Gtf3c2 General transcription factor 3C polypeptide 2 in Mus musculus [Q8BL74]

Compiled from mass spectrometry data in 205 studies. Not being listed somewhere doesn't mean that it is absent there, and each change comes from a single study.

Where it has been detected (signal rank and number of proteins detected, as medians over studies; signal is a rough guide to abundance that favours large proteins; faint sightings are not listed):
MIN6 cells  rank 790 of 8300 (1 study)
pancreas  rank 1100 of 7900 (1 study)
fetal liver HSPCs  rank 1200 of 3800 (1 study)
anterior presomitic mesoderm  rank 1900 of 7500 (1 study)
somites  rank 1900 of 7500 (1 study)
posterior presomitic mesoderm  rank 2000 of 7400 (1 study)
MH22a cells  rank 2200 of 6300 (1 study)
primary neurons  rank 2700 of 9200 (1 study)
embryo head  rank 2400 of 7400 (1 study)
naive CD4+ T cells  rank 1900 of 4500 (1 study)
neural stem cells  rank 2400 of 6500 (2 studies)
mIMCD-3 cells  rank 2100 of 5100 (2 studies, 2100 to 2200)
kidney medullary cells  rank 2000 of 4200 (1 study)
embryonic cerebral cortex  rank 2500 of 6200 (2 studies, 2000 to 3000)
glomeruli  rank 3200 of 9700 (1 study)
BMA3.1A7 cells  rank 2400 of 5500 (1 study)
microglia  rank 2800 of 7000 (5 studies, 2200 to 5400)
IMG microglial cells  rank 2900 of 7700 (2 studies, 2600 to 3200)
head  rank 2500 of 5800 (1 study)
activated splenocytes  rank 2400 of 5000 (1 study)
small intestine  rank 2800 of 6900 (1 study)
neural retina  rank 2700 of 6200 (2 studies, 2500 to 2800)
pancreatic epithelial cells  rank 2500 of 5400 (1 study)
B cells  rank 2800 of 6800 (2 studies)
E0771 cells  rank 2600 of 6000 (1 study)
retinal progenitor cells  rank 2400 of 4700 (1 study)
activated CD4+ T cells  rank 2300 of 4400 (1 study)
spleen B cells  rank 2600 of 5900 (2 studies, 2500 to 2800)
Th17 cells  rank 2700 of 6000 (1 study)
activated B cells  rank 3100 of 7800 (2 studies, 2700 to 3400)
kidney glomerulus  rank 3300 of 8800 (1 study)
inhibitory forebrain neurons  rank 2200 of 3800 (1 study)
retina  rank 2700 of 5900 (6 studies, 1500 to 3800)
CGR8 cells  rank 2800 of 6000 (1 study)
intestinal epithelial cells  rank 3100 of 7300 (1 study)
blood progenitor cells  rank 3300 of 8300 (1 study)
ML-1 cells  rank 3000 of 7000 (1 study)
colon epithelial cells  rank 3100 of 7300 (2 studies, 2800 to 3400)
NSC-34 cells  rank 3000 of 6300 (1 study)
fibroblasts  rank 3000 of 6400 (2 studies, 2300 to 3700)
B16-F10 cells  rank 3400 of 7400 (1 study)
skin fibroblasts  rank 2900 of 5400 (1 study)
Hepa 1-6 cells  rank 3500 of 7800 (1 study)
heart  rank 3000 of 5400 (2 studies, 2200 to 3700)
embryonic stem cells  rank 3000 of 5500 (16 studies, middle half 2800 to 3300)
lung tumor  rank 2700 of 4400 (1 study)
spinal cord stem cell cultures  rank 2800 of 4900 (1 study)
N9 microglia  rank 3200 of 6300 (1 study)
thymus  rank 3600 of 7900 (2 studies, 3000 to 4300)
BV-2 cells  rank 3400 of 7100 (2 studies, 2700 to 4200)
embryonic fibroblasts  rank 3600 of 7700 (7 studies, 2000 to 4900)
embryo  rank 3100 of 5700 (1 study)
spinal cord macrophages  rank 3800 of 8400 (1 study)
Neuro-2a cells  rank 3500 of 7200 (2 studies, 3100 to 3900)
gastruloids  rank 3100 of 5500 (1 study)
LM3 cells  rank 3100 of 5800 (1 study)
forebrain excitatory neurons  rank 2800 of 4700 (1 study)
J774A.1 cells  rank 3200 of 5900 (1 study)
spermatogonia  rank 3600 of 7300 (1 study)
kidney  rank 3700 of 7900 (5 studies, 2500 to 4900)
neocortex  rank 3000 of 5100 (1 study)
MutuDC cells  rank 3400 of 6400 (1 study)
round spermatids  rank 3600 of 7000 (1 study)
muscle stem cells  rank 3300 of 5900 (2 studies, 2900 to 3600)
CD8+ T cells  rank 3500 of 6900 (9 studies, middle half 3400 to 3600)
RAW264.7 cells  rank 3100 of 5300 (3 studies, 2200 to 3500)
T cells  rank 3500 of 6800 (2 studies, 2800 to 4300)
CD4+ T cells  rank 3600 of 7100 (6 studies, 2100 to 4000)
immortalized bone marrow-derived macrophages  rank 3100 of 5100 (3 studies, 2800 to 3400)
Th2 cells  rank 3700 of 7200 (2 studies, 2700 to 4700)
NIH-3T3 cells  rank 3600 of 6800 (1 study)
cortical neurons (Mus musculus with West Nile virus)  rank 3100 of 4800 (1 study)
distal colon  rank 3400 of 6000 (1 study)
MEF cells  rank 3200 of 5100 (1 study)
podocytes  rank 3800 of 7400 (1 study)
preMegE bone marrow progenitors  rank 2900 of 4200 (1 study)
pancreatic cancer cells  rank 3800 of 7100 (1 study)
ovary  rank 3700 of 6900 (2 studies, 3700 to 3800)
glomerulus  rank 3900 of 7200 (2 studies, 2900 to 4900)
astrocytes  rank 3800 of 6800 (2 studies)
cortical neurons  rank 3400 of 5500 (5 studies, 3100 to 4400)
pancreatic islets  rank 4300 of 8500 (2 studies, 2800 to 5700)
proximal colon  rank 3600 of 5900 (1 study)
Ba/F3 cells  rank 3400 of 5300 (2 studies, 3000 to 3800)
spinal cord neural stem cells  rank 3500 of 5400 (1 study)
cortical GFP-negative cells  rank 3300 of 4700 (1 study)
ileum  rank 3700 of 6100 (1 study)
B16 cells  rank 3600 of 5600 (1 study)
cardiac outflow tract  rank 3800 of 6200 (1 study)
brain  rank 4600 of 8600 (4 studies, 3900 to 5300)
hematopoietic progenitor cells  rank 4000 of 6600 (1 study)
cytotoxic T cells  rank 4100 of 6800 (2 studies, 4000 to 4100)
mast cells  rank 4000 of 6600 (1 study)
spermatocytes  rank 4200 of 7000 (1 study)
brain endothelial cells  rank 4300 of 7200 (1 study)
forebrain  rank 4400 of 7600 (1 study)
pluripotent stem cells  rank 4200 of 7000 (1 study)
bone marrow-derived macrophages  rank 4300 of 7100 (4 studies, 3600 to 4500)
C2C12 cells  rank 4300 of 7200 (1 study)
colon  rank 4800 of 8800 (3 studies, 3300 to 5000)
testis  rank 4500 of 7800 (4 studies, 4100 to 5500)
small cell lung cancer cells  rank 3900 of 5700 (1 study)
skeletal muscle  rank 4000 of 6100 (2 studies, 2400 to 5700)
cerebellum  rank 4200 of 6700 (4 studies, 2700 to 4900)
lung  rank 4800 of 8400 (5 studies, 3000 to 5600)
cerebral cortex  rank 4900 of 8600 (1 study)
thoracic aorta  rank 4700 of 7900 (1 study)
lymph node T cells  rank 4500 of 7000 (1 study)
tenocytes  rank 4200 of 6200 (1 study)
liver  rank 4600 of 7400 (12 studies, middle half 4500 to 4800)
hepatoma cells  rank 5200 of 8600 (1 study)
cultured microglia  rank 4800 of 7000 (1 study)
dorsal root ganglion  rank 5400 of 8800 (2 studies, 5200 to 5600)
lung fibroblasts  rank 4900 of 7100 (1 study)
spleen  rank 5400 of 8200 (6 studies, 2000 to 5700)
brown adipose tissue  rank 5400 of 7900 (1 study)
visceral adipose tissue  rank 5700 of 8700 (1 study)
striatum  rank 5800 of 8800 (1 study)
subcutaneous adipose tissue  rank 5900 of 8700 (1 study)

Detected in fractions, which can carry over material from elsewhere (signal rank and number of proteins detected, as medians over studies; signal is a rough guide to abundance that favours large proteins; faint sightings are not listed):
embryonic stem cells, nuclear extract  rank 770 of 3800 (1 study)
embryonic stem cells, chromatin  rank 930 of 3900 (4 studies, 710 to 1600)
early differentiated embryonic stem cells, chromatin  rank 1200 of 4200 (1 study)
pluripotent stem cells, chromatin  rank 1400 of 5600 (1 study)
C2C12 cells, nucleus  rank 1500 of 5800 (1 study)

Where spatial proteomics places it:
nuclear chromatin  E14TG2a cells
chromatin  E14TG2a cells

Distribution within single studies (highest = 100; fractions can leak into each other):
microglia 100, BV-2 cells 74, cultured microglia 11
fractions of neural stem cells: nucleus 100, whole 30, cytosol 18

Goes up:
mouse embryonic fibroblasts and early iPSC colonies during reprogramming with Yamanaka factors | CYLD-deficient vs wild-type, day 3 of reprogramming | 1.6-fold (n=3)
mouse embryonic fibroblasts and early iPSC colonies during reprogramming with Yamanaka factors | CYLD-deficient vs wild-type, day 4 of reprogramming | 1.8-fold (n=3)
mouse embryonic fibroblasts and early iPSC colonies during reprogramming with Yamanaka factors | day 3 vs day 0 of reprogramming, CYLD-deficient | 1.5-fold (n=3)
immortalized bone-marrow-derived macrophages from mice | Pam3CSK4 priming then transfected Kdo2-lipid A vs untreated | 1.6-fold (n=3)
immortalized mouse macrophages (wild type) | LPS (24 h) vs untreated | 1.8-fold (n=3)
cultured NG2-positive pericytes from mouse skin | siRNA knockdown vs negative control siRNA | 4.7-fold (n=3)

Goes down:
brain of C57BL/6J mice | 4 weeks vs 1 week of age | 1.6-fold (n=9)
mouse E14Tg2a embryonic stem cells | 2iL to serum/LIF for 3 days vs 2iL | 1.6-fold (n=3)
hearts of adult C57BL/6J mice | Alpk3 W1538X mutant (control AAV9) vs wild type | 1.6-fold (n=5)
mouse Hepa1-6 hepatoma cells | 6-AN/Cys@ZIF-8 (24 h) vs untreated | 1.8-fold (n=4)
kidney of C57BL/6J mice | 4 weeks vs 1 week of age | 1.6-fold (n=10)
whole lung of C57BL/6 mice | old (24 months) vs young (3 months) | quantified only in young (n=4)
cultured primary mouse mast cells | IL-4 and IL-33 vs untreated | 1.6-fold (n=4)
cultured primary mouse mast cells | IgE, IL-4 and IL-33 vs untreated | 1.9-fold (n=4)
neocortex lysate of CD-1 mice | E15.5 vs E14 | 1.7-fold (n=3)
primary myoblasts isolated from mouse gastrocnemius muscle and expanded in culture | ERK inhibitor (24 h) vs DMSO | 2.3-fold (n=3)
mouse RAW264.7 macrophage cell line | IFN-γ and LPS (24 h) vs untreated | 2.4-fold (n=3, technical repeats)

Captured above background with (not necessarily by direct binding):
streptavidin pull-downs from mouse embryonic stem cells stably expressing BirA* fusion proteins | BirA*-LSD1 pull-down vs BirA*-NLS, before retinoic acid | 9.1-fold (n=4)
streptavidin pull-downs from mouse embryonic stem cells stably expressing BirA* fusion proteins | BirA*-LSD1 pull-down vs BirA*-NLS, retinoic acid for 24 h | 12-fold (n=4)
streptavidin pull-downs from mouse embryonic stem cells stably expressing BirA* fusion proteins | BirA*-LSD1 pull-down vs BirA*-NLS, retinoic acid for 66 h | 8.9-fold (n=4)
anti-FLAG pull-downs from mouse embryonic stem cells | GTF3C1 pull-down vs control pull-down | quantified only in GTF3C1 bait (n=3)
immunoprecipitates from liver nuclear extracts of mice | anti-PER2 immunoprecipitation vs IgG control, wild-type extract | 2.2-fold (n=2)

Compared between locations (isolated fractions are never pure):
Mus musculus | GFP-positive interneurons vs GFP-negative cells, both sham | 1.9-fold higher (n=6)
mouse neural stem cells | nucleus vs whole cell input | 3.4-fold higher (n=4)
mouse neural stem cells | nucleus vs cytosol | 5.4-fold higher (n=4)

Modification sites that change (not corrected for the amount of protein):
S163 phosphorylation (Q8BL74): 3T3-L1 adipocytes differentiated in culture from fibroblasts | BCNU and auranofin (2 h) vs untreated, both without insulin | 1.9-fold lower (n=4)
S163 phosphorylation (Q8BL74): mouse 3T3-L1 adipocytes differentiated in culture | chronic insulin vs untreated, both insulin-stimulated | 1.5-fold lower (n=4)
S163 phosphorylation (Q8BL74): mouse Ba/F3 pro-B cells expressing JAK2 | JAK2 V617F vs wild-type JAK2, both untreated | 3.9-fold lower (n=4)
S163 phosphorylation (Q8BL74): ULK1/ULK2 double knockout mouse embryonic fibroblasts | HBSS starvation (1 h) vs fed DMEM, in ULK1-re-expressing cells | 2.5-fold higher (n=5)
S163 phosphorylation (UID20887): mouse IB10 embryonic stem cells | 0.1 Gy X-rays vs unirradiated, 24 h after irradiation | 1.7-fold lower (n=6)
S230 phosphorylation (Q8BL74): mouse embryonic stem cells (E14TG2a) differentiated towards epiblast-like cells | 30 min of epiblast-like cell induction vs untreated | quantified only in 30 min (n=4)